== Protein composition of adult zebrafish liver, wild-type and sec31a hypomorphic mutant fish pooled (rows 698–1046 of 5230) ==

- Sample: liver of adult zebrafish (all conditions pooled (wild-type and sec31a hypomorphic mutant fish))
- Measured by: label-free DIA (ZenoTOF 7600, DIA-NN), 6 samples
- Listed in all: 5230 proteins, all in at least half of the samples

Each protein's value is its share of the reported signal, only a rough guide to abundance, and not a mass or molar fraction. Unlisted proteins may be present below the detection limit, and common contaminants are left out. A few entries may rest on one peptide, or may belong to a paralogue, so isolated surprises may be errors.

Clathrin light chain (clta): 0.026%; Antifreeze protein type IV (afp4): 0.026%; Mitochondrial import inner membrane translocase subunit (timm9): 0.026%; Epoxide hydrolase (ephx5): 0.026%; Histone H1 (si:dkey-261m9.12): 0.026%; H/ACA ribonucleoprotein complex subunit 1 (gar1): 0.026%; Protein BCCIP homolog (bccip): 0.026%; hydroxymethylglutaryl-CoA lyase (hmgcl): 0.026%; Heterogeneous nuclear ribonucleoprotein A0 (hnrnpa0b): 0.026%; Large ribosomal subunit protein eL42 (rpl36a): 0.026%; Myosin, light chain 12, genome duplicate 1 (myl12.1): 0.026%; Mannose-1-phosphate guanylyltransferase catalytic subunit beta (gmppb): 0.026%; Transmembrane emp24 domain-containing protein 10 isoform 2 precursor (tmed10): 0.026%; Aspartate aminotransferase (got2b): 0.025%; Lysophosphatidylserine lipase ABHD12 (si:ch211-117n7.6): 0.025%; High mobility group protein B3b (hmgb3b): 0.025%; 3 beta-hydroxysteroid dehydrogenase type 7 isoform X1 (hsd3b7): 0.025%; NADH dehydrogenase [ubiquinone] 1 beta subcomplex subunit 3 (ndufb3): 0.025%; Reticulon (rtn3): 0.025%; Ras-related protein Rab-4A (rab4a): 0.025%; Signal recognition particle subunit SRP68 (srp68): 0.025%; Calumenin-B (calub): 0.025%; Glyoxylate reductase/hydroxypyruvate reductase (zgc:136493): 0.025%; Xylulose kinase (xylb): 0.025%; Talin-1 isoform X1 (tln1): 0.025%; Myg1 exonuclease (myg1): 0.025%; Selenide, water dikinase 3 (sephs3): 0.025%; Malectin (mlec): 0.025%; ndufa9: 0.025%.
Tetraspanin (cd9a): 0.025%; Aminoacyl tRNA synthase complex-interacting multifunctional protein 1a (aimp1a): 0.025%; Nucleosome assembly protein 1-like 1 isoform X1 (nap1l1): 0.025%; Bile salt export pump (abcb11b): 0.025%; NAD(P) transhydrogenase, mitochondrial (nnt): 0.025%; Mitochondrial import inner membrane translocase subunit Tim13 (timm13): 0.025%; Carnitine O-palmitoyltransferase 2, mitochondrial (cpt2): 0.025%; Coronin-1C-A (coro1ca): 0.025%; 2-oxo-4-hydroxy-4-carboxy-5-ureidoimidazoline decarboxylase (urad): 0.025%; Aminopeptidase (npepps): 0.025%; pancreatic elastase (cela1.6): 0.025%; NADH dehydrogenase [ubiquinone] 1 beta subcomplex subunit 9 (ndufb9): 0.024%; Reticulon (rtn4a): 0.024%; Rho-related GTP-binding protein RhoA-D (rhoad/rhoab/rhoac): 0.024%; Fgg protein (fgg): 0.024%; Calnexin (canx): 0.024%; 26S proteasome non-ATPase regulatory subunit 8 (psmd8): 0.024%; prp19: 0.024%; T-complex protein 1 subunit delta (cct4): 0.024%; T-complex protein 1 subunit theta (cct8): 0.024%; Tricarboxylate transport protein B, mitochondrial (slc25a1b): 0.024%; Myotrophin (mtpn): 0.024%; 26S proteasome regulatory subunit 7 (psmc2): 0.024%; E3 ubiquitin-protein ligase NEDD4-like (nedd4l): 0.024%; THO complex subunit 4 (alyref): 0.024%; Asparagine--tRNA ligase, cytoplasmic (nars1): 0.024%; Bifunctional 3'-phosphoadenosine 5'-phosphosulfate synthase 2a (papss2a): 0.024%; IQ motif-containing GTPase-activating protein 2 (iqgap2): 0.024%; 26S proteasome non-ATPase regulatory subunit 11A (psmd11a): 0.024%.
long-chain-fatty-acid--CoA ligase (zgc:101540): 0.024%; WD repeat domain 1 (wdr1): 0.024%; Sulfotransferase (sult3st3): 0.024%; Thioredoxin domain-containing protein 17 (txndc17): 0.024%; Arginine--tRNA ligase, cytoplasmic (rars1): 0.024%; Eukaryotic translation initiation factor 2 subunit 3 (eif2s3): 0.024%; small monomeric GTPase (rab11a): 0.024%; 26S proteasome regulatory subunit 4 (psmc1b): 0.024%; Tubulin-specific chaperone A (tbca): 0.023%; Heterogeneous nuclear ribonucleoprotein A1a isoform X1 (hnrnpa1a): 0.023%; Coatomer subunit beta' (copb2): 0.023%; Ubiquitin-fold modifier 1 (ufm1): 0.023%; Aldo-keto reductase family 1 member A1-B (akr1a1b): 0.023%; Acyl-coenzyme A oxidase (acox3): 0.023%; cAMP-dependent protein kinase type I-alpha regulatory subunit (prkar1aa): 0.023%; Acyl-CoA-binding domain-containing protein 5A (acbd5a): 0.023%; sept7b: 0.023%; Peroxiredoxin-5 (prdx5): 0.023%; Flotillin-2a (flot2a): 0.023%; Cytochrome P450 2K19 (cyp2k19): 0.023%; UDP-glucuronosyltransferase (ugt5c3): 0.023%; Receptor expression-enhancing protein (zgc:101744): 0.023%; Sdcbp protein (sdcbp2): 0.023%; gpd1: 0.023%; Acyl-coenzyme A oxidase (acox1): 0.023%; carbonyl reductase (NADPH) (cbr1l): 0.023%; MICOS complex subunit MIC60 (immt): 0.023%; Actin-related protein 2/3 complex subunit 3 (arpc3): 0.023%; Ribose-5-phosphate isomerase (rpia): 0.023%.
Guanine nucleotide-binding protein G(i) subunit alpha-2 (gnai2a): 0.023%; Epiplakin (eppk1): 0.023%; Asialoglycoprotein receptor-like 1 (asgrl1): 0.023%; srp72: 0.023%; RNA helicase (ddx5): 0.023%; Large ribosomal subunit protein bL12m (mrpl12): 0.023%; Iodothyronine deiodinase (dio1): 0.023%; Complement C3 (c3a.2): 0.023%; Zgc:92481 (vwa5a): 0.022%; 26S proteasome regulatory subunit 6B (psmc4): 0.022%; mogat3a: 0.022%; Ran-specific GTPase-activating protein (ranbp1): 0.022%; Probable thiopurine S-methyltransferase (tpmt): 0.022%; Far upstream element-binding protein 1 isoform X6 (fubp1): 0.022%; Aldehyde dehydrogenase (aldh3a2b): 0.022%; carnitine O-palmitoyltransferase (cpt1aa): 0.022%; Xanthine dehydrogenase/oxidase (xdh): 0.022%; NADH dehydrogenase [ubiquinone] 1 alpha subcomplex subunit 7 (ndufa7): 0.022%; Protein NipSnap homolog 1 (nipsnap1): 0.022%; Sterol carrier protein 2b (scp2b): 0.022%; Surfeit locus protein 4 (surf4l): 0.022%; Eukaryotic translation initiation factor 3 subunit F (eif3f): 0.022%; Eukaryotic translation initiation factor 3 subunit L (eif3l): 0.022%; NADH dehydrogenase [ubiquinone] 1 beta subcomplex subunit 10 (ndufb10): 0.022%; Serine/threonine-protein phosphatase (ppp2cb): 0.022%; Dolichyl-diphosphooligosaccharide--protein glycosyltransferase subunit MAGT1 (magt1): 0.022%; eif2s1: 0.022%; Isocitrate dehydrogenase [NAD] subunit, mitochondrial (idh3a): 0.022%; dnajc3: 0.022%.
Perilipin (plin3): 0.022%; Eukaryotic translation initiation factor 2 subunit 2 (eif2s2): 0.022%; Fibrinogen alpha chain (fga): 0.022%; Heat shock protein 75 kDa, mitochondrial (trap1): 0.022%; glycogenin glucosyltransferase (gyg2): 0.022%; NADH dehydrogenase [ubiquinone] iron-sulfur protein 3, mitochondrial (ndufs3): 0.022%; Eukaryotic translation initiation factor 3 subunit G (eif3g): 0.022%; UV excision repair protein RAD23 (rad23b): 0.022%; 2-oxoadipate dehydrogenase complex component E1 (dhtkd1): 0.022%; Succinate-semialdehyde dehydrogenase (aldh5a1): 0.022%; Uncharacterized protein LOC678543 (fb68f01): 0.022%; 40S ribosomal protein S26 (rps26l): 0.022%; Adenylyl cyclase-associated protein (cap1): 0.022%; Ras-related protein rab7-like (zgc:100918): 0.022%; Coatomer subunit alpha (copa): 0.022%; Galactose mutarotase (galm): 0.021%; N-acyl-aromatic-L-amino acid amidohydrolase (carboxylate-forming) B (acy3.2): 0.021%; MICOS complex subunit MIC13 (micos13): 0.021%; NADH dehydrogenase [ubiquinone] 1 alpha subcomplex subunit 8 (ndufa8): 0.021%; si:cabz01068815.1: 0.021%; Eukaryotic translation initiation factor 3 subunit D (eif3d): 0.021%; 3'(2'),5'-bisphosphate nucleotidase 1 (bpnt1): 0.021%; Peroxisomal bifunctional enzyme (ehhadh): 0.021%; lgals3a: 0.021%; Phosphoglucomutase-2 (pgm2): 0.021%; Endoplasmic reticulum protein 44 (erp44): 0.021%; FLOT1: 0.021%; Large ribosomal subunit protein uL18 (rpl5a): 0.021%; flnb: 0.021%.
Selenoprotein W (selenow1): 0.021%; Zgc:153921 (si:ch1073-464p5.2): 0.021%; NADH dehydrogenase [ubiquinone] iron-sulfur protein 6, mitochondrial (ndufs6): 0.021%; Soluble calcium-activated nucleotidase 1 (cant1b): 0.021%; Short-chain specific acyl-CoA dehydrogenase, mitochondrial (acads): 0.021%; Ketimine reductase mu-crystallin (crym): 0.021%; UDP-glucose ceramide glucosyltransferase-like 1 (uggt1): 0.021%; Cytochrome P450 2X7 (cyp2x7): 0.02%; Cytochrome P450 2K6 (cyp2k6): 0.02%; Y: 0.02%; small monomeric GTPase (rab10): 0.02%; Glyoxalase domain-containing protein 4 (glod4): 0.02%; ATP-dependent zinc metalloprotease YME1L1 (yme1l1b): 0.02%; Vitellogenin 1 (vtg1): 0.02%; Cytochrome c oxidase subunit 7A2, mitochondrial (cox7a2a): 0.02%; Large ribosomal subunit protein P2 (rplp2a): 0.02%; Acetyl-coenzyme A synthetase (acss1): 0.02%; NADH dehydrogenase [ubiquinone] iron-sulfur protein 2, mitochondrial (ndufs2): 0.02%; Mitochondrial dicarboxylate carrier (slc25a10b): 0.02%; Methylcrotonoyl-CoA carboxylase beta chain, mitochondrial (mccc2): 0.02%; Calreticulin (calr): 0.02%; elavl1: 0.02%; Methyltransferase like 7A (tmt1a.1): 0.02%; Fetuin B (fetub): 0.02%; Protein lin-7 homolog (lin7c): 0.02%; Acidic leucine-rich nuclear phosphoprotein 32 family member (anp32b): 0.02%; larsb: 0.02%; Heterogeneous nuclear ribonucleoprotein U (hnrnpub): 0.02%; 6-phosphofructo-2-kinase/fructose-2, 6-bisphosphatase isoform X1 (si:dkey-96f10.1): 0.02%.
Serum response factor-binding protein 1 (srfbp1): 0.02%; L-gulonate 3-dehydrogenase (cryl1): 0.02%; Glucosidase 2 subunit beta (prkcsh): 0.02%; Heterogeneous nuclear ribonucleoprotein D (hnrnpd): 0.02%; Mitochondrial carrier homolog 2 isoform X1 (mtch2): 0.02%; 26S proteasome non-ATPase regulatory subunit 13 (psmd13): 0.02%; Si:ch211-175m2.5 (si:ch211-175m2.5): 0.02%; Proteasome subunit alpha type (psma2b): 0.02%; Annexin (anxa11a): 0.02%; Dynactin subunit 2 (dctn2): 0.02%; Ribulose-phosphate 3-epimerase (rpe): 0.02%; CDGSH iron sulfur domain 1 (cisd1): 0.02%; AP-2 complex subunit mu-A (ap2m1a): 0.02%; Ribokinase (rbks): 0.019%; Flavin-containing monooxygenase (si:dkey-239i20.2): 0.019%; Isoleucine--tRNA ligase, cytoplasmic (iars1): 0.019%; SH3 domain-binding glutamic acid-rich-like protein 3 (sh3bgrl3): 0.019%; Sorting nexin-1 (snx1a): 0.019%; Adapter molecule crk (crk): 0.019%; Mitochondrial import inner membrane translocase subunit (timm8b): 0.019%; Eukaryotic translation initiation factor 3 subunit C (eif3c): 0.019%; Heat shock 70 kDa protein 4a (hspa4a): 0.019%; Purine-rich element-binding protein Ab (purab): 0.019%; Nuclear pore complex protein Nup153 (nup153): 0.019%; Y cytochrome P450, family 2, subfamily AA, polypeptide 2 (cyp2aa2): 0.019%; Selenocysteine lyase (scly): 0.019%; ZRAB1B, member RAS oncogene family a (rab1ba): 0.019%; Protein TFG (tfg): 0.019%; Saccharopine dehydrogenase-like oxidoreductase (sccpdha.1): 0.019%.
ATPase family AAA domain containing 3 (atad3): 0.019%; Histone-binding protein RBBP7 (rbbp7): 0.019%; Eukaryotic translation initiation factor 3 subunit K (eif3k): 0.019%; 2-oxoisovalerate dehydrogenase subunit alpha (bckdha): 0.019%; Eukaryotic translation initiation factor 3 subunit H-A (eif3ha): 0.019%; Calcium load-activated calcium channel (tmco1): 0.019%; UDP-glucuronosyltransferase (ugt2a4): 0.019%; Major vault protein (mvp): 0.019%; Biphenyl hydrolase like (bphl): 0.019%; Uridine phosphorylase (upp1): 0.019%; NADH dehydrogenase [ubiquinone] 1 alpha subcomplex subunit 2 (ndufa2): 0.019%; etf1: 0.019%; slc2a9l2: 0.019%; Small nuclear ribonucleoprotein Sm D2 (snrpd2): 0.019%; Aspartyl aminopeptidase (dnpep): 0.019%; F-actin-capping protein subunit beta (capzb): 0.019%; ATP-binding cassette sub-family E member 1 (abce1): 0.019%; Cytochrome c oxidase assembly factor 3 homolog, mitochondrial (coa3a): 0.019%; Persulfide dioxygenase ETHE1, mitochondrial (ethe1): 0.019%; Galectin (lgals3b): 0.019%; Calpastatin (cast): 0.019%; a2ml: 0.019%; Oxysterol-binding protein (osbp): 0.018%; Tetratricopeptide repeat protein 38 (ttc38): 0.018%; Zgc:112175 (adtrp1): 0.018%; Tropomyosin 4 (tpm4a): 0.018%; NADH dehydrogenase [ubiquinone] flavoprotein 2, mitochondrial (ndufv2): 0.018%; Mitogen-activated protein kinase kinase kinase 3 (map3k3): 0.018%; AP complex subunit beta (ap1b1): 0.018%.
F-box only protein 2 (fbxo2): 0.018%; Acyl-CoA thioesterase 15 precursor (acot16): 0.018%; Lipase maturation factor (lmf2b): 0.018%; Small nuclear ribonucleoprotein Sm D1 (snrpd1): 0.018%; Coxsackievirus and adenovirus receptor homolog (cxadr): 0.018%; Carotenoid-cleaving dioxygenase, mitochondrial (bco2a): 0.018%; fbp1: 0.018%; BOS complex subunit ncln (ncln): 0.018%; Similar to angiopoietin-like 6 (LOC571819): 0.018%; Small ribosomal subunit protein uS14 (rps29): 0.018%; Far upstream element-binding protein 2 isoform X1 (khsrp): 0.018%; Long-chain-fatty-acid--CoA ligase (slc27a6): 0.018%; Peptidyl-prolyl cis-trans isomerase (ppifb): 0.018%; acly: 0.018%; ddx3: 0.018%; Serine/arginine-rich splicing factor 5 (srsf5a): 0.018%; Uncharacterized protein LOC678627 (si:busm1-211o13.10): 0.018%; (S)-2-hydroxy-acid oxidase (hao2): 0.018%; Sulfotransferase (sult3st1): 0.018%; glycerol kinase (zgc:172295): 0.018%; Phosphatase, orphan 2 (phospho2): 0.018%; pyridoxal 5'-phosphate synthase (pnpo): 0.018%; Antithrombin-III (serpinc1): 0.018%; Actin related protein 1, centractin (actr1b): 0.018%; Eukaryotic translation initiation factor 4 gamma 1a (eif4g1a): 0.018%; Snx12 protein (snx12): 0.018%; Proteasome subunit alpha type (psma5): 0.018%; E1 ubiquitin-activating enzyme (uba7): 0.018%; Proteasome activator complex subunit 1 (psme1): 0.017%.
Membrane-associated progesterone receptor component 2 (pgrmc2): 0.017%; Ubiquitin carboxyl-terminal hydrolase (usp5): 0.017%; Annexin (anxa3b): 0.017%; asparaginase (aspg): 0.017%; Palmitoyl-protein thioesterase ABHD10, mitochondrial (abhd10b): 0.017%; Thyroxine-binding globulin (serpina7): 0.017%; 26S proteasome non-ATPase regulatory subunit 4 (psmd4b): 0.017%; Very-long-chain (3R)-3-hydroxyacyl-CoA dehydratase (hacd2): 0.017%; LIM and SH3 domain protein 1 (lasp1): 0.017%; NADH dehydrogenase [ubiquinone] 1 subunit C2 (ndufc2): 0.017%; U1 small nuclear ribonucleoprotein 70 kDa (snrnp70): 0.017%; Plastin-2 (lcp1): 0.017%; Actin-related protein 2-B (actr2b/actr2a): 0.017%; gcdh: 0.017%; Vesicle-trafficking protein SEC22b-A (sec22ba): 0.017%; Si:ch211-288g17.4 (si:ch211-288g17.4): 0.017%; EBNA1 binding protein 2-like (ebna1bp2): 0.017%; Ankyrin-3 isoform X17 (ank3b): 0.017%; unspecific monooxygenase (cyp3a65): 0.017%; Cytochrome P450, family 2, subfamily AD, polypeptide 3 (cyp2ad3): 0.017%; Acetyltransferase component of pyruvate dehydrogenase complex (dlat): 0.017%; Nuclear transport factor 2 (nutf2): 0.017%; Aminopeptidase-like 1 (npepl1): 0.017%; Serine/threonine-protein phosphatase (ppp1cb): 0.017%; NADH dehydrogenase [ubiquinone] 1 beta subcomplex subunit 5, mitochondrial (ndufb5): 0.017%; cAMP-dependent protein kinase catalytic subunit alpha (prkacaa): 0.017%; UDP-glucuronosyltransferase (ugt1a1): 0.017%; U6 snRNA-associated Sm-like protein LSm3 (lsm3): 0.017%; Isocitrate dehydrogenase [NAD] subunit, mitochondrial (idh3g): 0.017%.
unspecific monooxygenase (cyp3c1): 0.017%; Thymidine phosphorylase (tymp): 0.017%; Solute carrier organic anion transporter family member (slco1d1): 0.017%; S-adenosylmethionine synthase (mat2al): 0.017%; Adducin 3 (gamma) a (add3a): 0.017%; Isobutyryl-CoA dehydrogenase, mitochondrial (acad8): 0.017%; Si:dkey-56m19.5 (si:dkey-56m19.5): 0.017%; 26S proteasome non-ATPase regulatory subunit 2 (psmd2): 0.017%; Metalloreductase STEAP4 (steap4): 0.017%; Beta-galactosidase (si:dkey-224e22.2): 0.017%; SAP domain-containing ribonucleoprotein (sarnp): 0.017%; Hemopexin (hpxb): 0.016%; Vitellogenin 2 (vtg2): 0.016%; NADH dehydrogenase [ubiquinone] 1 alpha subcomplex subunit 6 (ndufa6): 0.016%; 26S proteasome regulatory subunit 10B (psmc6): 0.016%; Death-associated protein 1 homolog (dap): 0.016%; Catenin (cadherin-associated protein), delta 1 (ctnnd1): 0.016%; Alpha-L-fucosidase (fuca2): 0.016%; Proteasome subunit beta (psmb7): 0.016%; Dehydrogenase/reductase (SDR family) member 7 (dhrs7): 0.016%; RNA helicase (dhx9): 0.016%; Protein PRRC1 (prrc1): 0.016%; Sorcin (sri): 0.016%; Small ubiquitin-related modifier 3 (sumo3/sumo3l): 0.016%; Cytochrome P450 2U1 (cyp2u1): 0.016%; Hexokinase-2 (hkdc1): 0.016%; Serine/arginine-rich splicing factor 9 (srsf9): 0.016%; Low molecular weight phosphotyrosine protein phosphatase (acp1): 0.016%; Catenin beta-1 (ctnnb1): 0.016%.
Protein phosphatase 2, regulatory subunit A, beta a (ppp2r1ba): 0.016%; RNA-splicing ligase RtcB homolog (rtcb): 0.016%; Xin actin-binding repeat-containing 2a (xirp2a): 0.016%; Mesencephalic astrocyte-derived neurotrophic factor precursor (manf): 0.016%; Lamin B1 (lmnb1): 0.016%; Dimethylarginine dimethylaminohydrolase 2 (ddah2): 0.016%; Arsenite methyltransferase (as3mt): 0.016%; ERO1-like protein beta isoform X1 (ero1b): 0.016%; Fibrinogen beta chain (fgb): 0.016%; Dehydrogenase/reductase SDR family member 6 (bdh2): 0.016%; np: 0.016%; Apolipoprotein M (apom): 0.016%; Myosin-10 isoform X6 (myh10): 0.016%; 26S proteasome non-ATPase regulatory subunit 6 (psmd6): 0.016%; NADH dehydrogenase [ubiquinone] iron-sulfur protein 7, mitochondrial (ndufs7): 0.016%; Protein canopy-1 (cnpy1): 0.016%; G1 to S phase transition 1 (gspt1l): 0.016%; (3R)-3-hydroxyacyl-CoA dehydrogenase (hsd17b8): 0.016%; Adenylosuccinate lyase (adsl): 0.016%; Peroxisomal 2,4-dienoyl-CoA reductase [(3E)-enoyl-CoA-producing] (decr2): 0.016%; Actin-related protein 3 (actr3): 0.016%; Si:rp71-15k1.1 (si:rp71-15k1.1): 0.016%; Cadherin-2 (cdh2): 0.016%; ATP-dependent 6-phosphofructokinase (pfklb): 0.016%; Bifunctional purine biosynthesis protein ATIC (atic): 0.016%; Constitutive coactivator of PPAR-gamma-like protein 2 (fam120c): 0.016%; Cytochrome c oxidase subunit 4 (cox4i1l): 0.016%; GM2 ganglioside activator (gm2a): 0.016%; Carboxylic ester hydrolase (ces3): 0.015%.
Dihydrolipoamide acetyltransferase component of pyruvate dehydrogenase complex (dbt): 0.015%.